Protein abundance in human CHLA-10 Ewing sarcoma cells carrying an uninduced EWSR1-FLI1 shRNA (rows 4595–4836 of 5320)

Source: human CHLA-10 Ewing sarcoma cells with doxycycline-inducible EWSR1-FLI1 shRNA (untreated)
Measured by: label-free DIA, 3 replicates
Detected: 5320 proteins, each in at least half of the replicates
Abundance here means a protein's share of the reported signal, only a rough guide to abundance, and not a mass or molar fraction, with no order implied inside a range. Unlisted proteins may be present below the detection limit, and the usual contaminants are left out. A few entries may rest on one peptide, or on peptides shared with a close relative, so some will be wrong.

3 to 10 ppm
AACS (Acetoacetyl-CoA synthetase); ABL1 (Tyrosine-protein kinase ABL1); ADAM9 (Disintegrin and metalloproteinase domain-containing protein 9); ADGRA3 (Adhesion G protein-coupled receptor A3); ADI1 (Acireductone dioxygenase); AKT1 (RAC-alpha serine/threonine-protein kinase); AKT2 (RAC-beta serine/threonine-protein kinase); AKT3 (RAC-gamma serine/threonine-protein kinase); ALDH1L2 (Mitochondrial 10-formyltetrahydrofolate dehydrogenase); ALOX5 (Polyunsaturated fatty acid 5-lipoxygenase); AMPH (Amphiphysin); ANGEL2 (Protein angel homolog 2); AP4B1 (AP-4 complex subunit beta-1); APPL2 (DCC-interacting protein 13-beta); ARHGAP31 (Rho GTPase-activating protein 31); ARK2N (Protein ARK2N); ARMCX1 (Armadillo repeat-containing X-linked protein 1); ARMCX2 (Armadillo repeat-containing X-linked protein 2).
ATE1 (Arginyl-tRNA--protein transferase 1); ATF7 (Cyclic AMP-dependent transcription factor ATF-7); AVL9 (Late secretory pathway protein AVL9 homolog); BCL7B (B-cell CLL/lymphoma 7 protein family member B); BSDC1 (BSD domain-containing protein 1); BUB1B (Mitotic checkpoint serine/threonine-protein kinase BUB1 beta); C18orf21 (UPF0711 protein C18orf21); CACTIN (Splicing factor Cactin); CAMK2G (Calcium/calmodulin-dependent protein kinase type II subunit gamma); CEBPB (CCAAT/enhancer-binding protein beta); CENPH (Centromere protein H); CEP44 (Centrosomal protein of 44 kDa); CHUK (Inhibitor of nuclear factor kappa-B kinase subunit alpha); CLCN3 (H(+)/Cl(-) exchange transporter 3); CLMN (Calmin); CLMP (CXADR-like membrane protein); COMMD4 (COMM domain-containing protein 4); COMMD9 (COMM domain-containing protein 9).
COQ7 (NADPH-dependent 3-demethoxyubiquinone 3-hydroxylase, mitochondrial); CREBBP (CREB-binding protein); CREG1 (Protein CREG1); CRLF3 (Cytokine receptor-like factor 3); CSPG4 (Chondroitin sulfate proteoglycan 4); DCP1B (mRNA-decapping enzyme 1B); DCTD (Deoxycytidylate deaminase); DDX55 (ATP-dependent RNA helicase DDX55); DGCR8 (Microprocessor complex subunit DGCR8); DNAJB12 (DnaJ homolog subfamily B member 12); DNAJC17 (DnaJ homolog subfamily C member 17); ECHDC3 (Enoyl-CoA hydratase domain-containing protein 3, mitochondrial); ECM1 (Extracellular matrix protein 1); EHBP1 (EH domain-binding protein 1); EHD4 (EH domain-containing protein 4); EI24 (Etoposide-induced protein 2.4 homolog); EPHX2 (Bifunctional epoxide hydrolase 2); ERCC4 (DNA repair endonuclease XPF).
ESCO2 (N-acetyltransferase ESCO2); EVC (EvC complex member EVC); EXOG (Nuclease EXOG, mitochondrial); FAR1 (Fatty acyl-CoA reductase 1); FAT4 (Protocadherin Fat 4); FBXL20 (F-box/LRR-repeat protein 20); FCSK (L-fucose kinase); FHL5 (Four and a half LIM domains protein 5); FOXO3 (Forkhead box protein O3); FRZB (Secreted frizzled-related protein 3); GAB1 (GRB2-associated-binding protein 1); GALNT3 (Polypeptide N-acetylgalactosaminyltransferase 3); GK (Glycerol kinase); GOLGA5 (Golgin subfamily A member 5); GOLPH3L (Golgi phosphoprotein 3-like); GPC1 (Glypican-1); GPD1L (Glycerol-3-phosphate dehydrogenase 1-like protein); GPN3 (GPN-loop GTPase 3).
GSTA2 (Glutathione S-transferase A2); GTF2A2 (Transcription initiation factor IIA subunit 2); GTF2IRD1 (General transcription factor II-I repeat domain-containing protein 1); HSP90AA5P (Putative heat shock protein HSP 90-alpha A5); IGFBP2 (Insulin-like growth factor-binding protein 2); IL16 (Pro-interleukin-16); IL1RL1 (Interleukin-1 receptor-like 1); INCENP (Inner centromere protein); ITPR1 (Inositol 1,4,5-trisphosphate-gated calcium channel ITPR1); KATNAL1 (Katanin p60 ATPase-containing subunit A-like 1); KIF13B (Kinesin-like protein KIF13B); LEPROTL1 (Leptin receptor overlapping transcript-like 1); LRRC8A (Volume-regulated anion channel subunit LRRC8A); LSM6 (U6 snRNA-associated Sm-like protein LSm6); LSM8 (U6 snRNA-associated Sm-like protein LSm8); LTBR (Tumor necrosis factor receptor superfamily member 3); LYSMD2 (LysM and putative peptidoglycan-binding domain-containing protein 2); LYZ (Lysozyme C).
MAPK7 (Mitogen-activated protein kinase 7); MED27 (Mediator of RNA polymerase II transcription subunit 27); MED30 (Mediator of RNA polymerase II transcription subunit 30); MEF2D (Myocyte-specific enhancer factor 2D); MFSD10 (Major facilitator superfamily domain-containing protein 10); MIB2 (E3 ubiquitin-protein ligase MIB2); MICOS10 (MICOS complex subunit MIC10); MICU2 (Calcium uptake protein 2, mitochondrial); MID1 (E3 ubiquitin-protein ligase Midline-1); MINDY3 (Ubiquitin carboxyl-terminal hydrolase MINDY-3); MOB2 (MOB kinase activator 2); MOCS3 (Adenylyltransferase and sulfurtransferase MOCS3); MOSPD2 (Motile sperm domain-containing protein 2); MPZL1 (Myelin protein zero-like protein 1); MRPS18C (Small ribosomal subunit protein bS18m); MT-CO3 (Cytochrome c oxidase subunit 3); MT-ND6 (NADH-ubiquinone oxidoreductase chain 6); MTCL2 (Microtubule cross-linking factor 2).
MTFP1 (Mitochondrial fission process protein 1); MVB12A (Multivesicular body subunit 12A); MYL3 (Myosin light chain 3); MYL6B (Myosin light chain 6B); NDC80 (Kinetochore protein NDC80 homolog); NFKB2 (Nuclear factor NF-kappa-B p100 subunit); NHERF1 (Na(+)/H(+) exchange regulatory cofactor NHE-RF1); NLGN4X (Neuroligin-4, X-linked); NOL8 (Nucleolar protein 8); NSRP1 (Nuclear speckle splicing regulatory protein 1); OLFM1 (Noelin); PAIP2 (Polyadenylate-binding protein-interacting protein 2); PALM3 (Paralemmin-3); PANK2 (Pantothenate kinase 2, mitochondrial); PAWR (PRKC apoptosis WT1 regulator protein); PAX3 (Paired box protein Pax-3); PCLAF (PCNA-associated factor); PDE3A (cGMP-inhibited 3',5'-cyclic phosphodiesterase 3A).
PEA15 (Astrocytic phosphoprotein PEA-15); PIK3CB (Phosphatidylinositol 4,5-bisphosphate 3-kinase catalytic subunit beta isoform); PJA2 (E3 ubiquitin-protein ligase Praja-2); PKNOX1 (Homeobox protein PKNOX1); PNISR (Arginine/serine-rich protein PNISR); POGLUT2 (Protein O-glucosyltransferase 2); POLR2L (DNA-directed RNA polymerases I, II, and III subunit RPABC5); POU2F1 (POU domain, class 2, transcription factor 1); PPIL2 (RING-type E3 ubiquitin-protein ligase PPIL2); PPP2R2D (Serine/threonine-protein phosphatase 2A 55 kDa regulatory subunit B delta isoform); PPP6R2 (Serine/threonine-protein phosphatase 6 regulatory subunit 2); PTCD1 (Pentatricopeptide repeat-containing protein 1, mitochondrial); PTPN14 (Tyrosine-protein phosphatase non-receptor type 14); PTPN7 (Tyrosine-protein phosphatase non-receptor type 7); PVR (Poliovirus receptor); R3HDM1 (R3H domain-containing protein 1); RAB3B (Ras-related protein Rab-3B); RACGAP1 (Rac GTPase-activating protein 1).
RAD9A (Cell cycle checkpoint control protein RAD9A); RAF1 (RAF proto-oncogene serine/threonine-protein kinase); RASSF2 (Ras association domain-containing protein 2); RBFOX2 (RNA binding protein fox-1 homolog 2); RBL1 (Retinoblastoma-like protein 1); RBM45 (RNA-binding protein 45); RBM4B (RNA-binding protein 4B); RBMS1 (RNA-binding motif, single-stranded-interacting protein 1); RETREG3 (Reticulophagy regulator 3); REXO4 (RNA exonuclease 4); RGS14 (Regulator of G-protein signaling 14); RLF (Zinc finger protein Rlf); RMND5A (E3 ubiquitin-protein transferase RMND5A); RNF25 (E3 ubiquitin-protein ligase RNF25); ROR2 (Tyrosine-protein kinase transmembrane receptor ROR2); RPS27L (Ribosomal protein eS27-like); RRAGA (Ras-related GTP-binding protein A); RRAGB (Ras-related GTP-binding protein B).
RRP36 (Ribosomal RNA processing protein 36 homolog); RRP7A (Ribosomal RNA-processing protein 7 homolog A); RTL8C (Retrotransposon Gag-like protein 8C); RXRA (Retinoic acid receptor RXR-alpha); SCARF2 (Scavenger receptor class F member 2); SDF2 (Stromal cell-derived factor 2); SEC62 (Translocation protein SEC62); SECISBP2 (Selenocysteine insertion sequence-binding protein 2); SELENOH (Selenoprotein H); SIRT5 (NAD-dependent protein deacylase sirtuin-5, mitochondrial); SLC35F6 (Solute carrier family 35 member F6); SLC7A6 (Y+L amino acid transporter 2); SLC7A8 (Large neutral amino acids transporter small subunit 2); SLU7 (Pre-mRNA-splicing factor SLU7); SMAD2 (Mothers against decapentaplegic homolog 2); SMIM7 (Small integral membrane protein 7); SNAP23 (Synaptosomal-associated protein 23); SORBS1 (Sorbin and SH3 domain-containing protein 1).
SSC5D (Soluble scavenger receptor cysteine-rich domain-containing protein SSC5D); STARD7 (StAR-related lipid transfer protein 7, mitochondrial); STEEP1 (STING ER exit protein); STK25 (Serine/threonine-protein kinase 25); SULT1B1 (Sulfotransferase 1B1); SURF1 (Surfeit locus protein 1); SZRD1 (SUZ RNA-binding domain-containing); TAOK3 (Serine/threonine-protein kinase TAO3); TBC1D17 (TBC1 domain family member 17); TBCEL (Tubulin-specific chaperone cofactor E-like protein); TK1 (Thymidine kinase, cytosolic); TMA7 (Translation machinery-associated protein 7); TMED8 (Protein TMED8); TMEM201 (Transmembrane protein 201); TOP3A (DNA topoisomerase 3-alpha); TOR2A (Torsin-2A); TPM2 (Tropomyosin beta chain); TRMT5 (tRNA (guanine(37)-N(1))-methyltransferase).
TXNDC9 (Thioredoxin domain-containing protein 9); UBE2D2 (Ubiquitin-conjugating enzyme E2 D2); UQCR11 (Cytochrome b-c1 complex subunit 10); USP28 (Ubiquitin carboxyl-terminal hydrolase 28); VPS37A (Vacuolar protein sorting-associated protein 37A); VPS37B (Vacuolar protein sorting-associated protein 37B); VPS41 (Vacuolar protein sorting-associated protein 41 homolog); ZDHHC18 (Palmitoyltransferase ZDHHC18); ZNF106 (Zinc finger protein 106); ZNF318 (Zinc finger protein 318); ZNF451 (E3 SUMO-protein ligase ZNF451); ZNF516 (Zinc finger protein 516); ZNF581 (Zinc finger protein 581); ZNF593 (Zinc finger protein 593); ZNF687 (Zinc finger protein 687); ZNF703 (Zinc finger protein 703).

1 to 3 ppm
ABHD17B (Alpha/beta hydrolase domain-containing protein 17B); ABL2 (Tyrosine-protein kinase ABL2); BLOC1S1 (Biogenesis of lysosome-related organelles complex 1 subunit 1); CD69 (Early activation antigen CD69); CDK3 (Cyclin-dependent kinase 3); CISD1 (CDGSH iron-sulfur domain-containing protein 1); CYP2S1 (Cytochrome P450 2S1); EIF2AK4 (eIF-2-alpha kinase GCN2); FSD1 (Fibronectin type III and SPRY domain-containing protein 1); IMP4 (U3 small nucleolar ribonucleoprotein protein IMP4); KCNAB2 (Voltage-gated potassium channel subunit beta-2); MEX3D (RNA-binding protein MEX3D); MSMO1 (Methylsterol monooxygenase 1); NCKIPSD (NCK-interacting protein with SH3 domain); OARD1 (ADP-ribose glycohydrolase OARD1); OTX2 (Homeobox protein OTX2); RPL26L1 (Ribosomal protein uL24-like); STRA6 (Receptor for retinol uptake STRA6); TAB2 (TGF-beta-activated kinase 1 and MAP3K7-binding protein 2).
TBPL1 (TATA box-binding protein-like 1); THG1L (Probable tRNA(His) guanylyltransferase); THSD4 (Thrombospondin type-1 domain-containing protein 4); TIMMDC1 (Complex I assembly factor TIMMDC1, mitochondrial); TMEM19 (Transmembrane protein 19); TUBGCP6 (Gamma-tubulin complex component 6); WRN (Bifunctional 3'-5' exonuclease/ATP-dependent helicase WRN); YTHDF1 (YTH domain-containing family protein 1); ZNF197 (Zinc finger protein 197).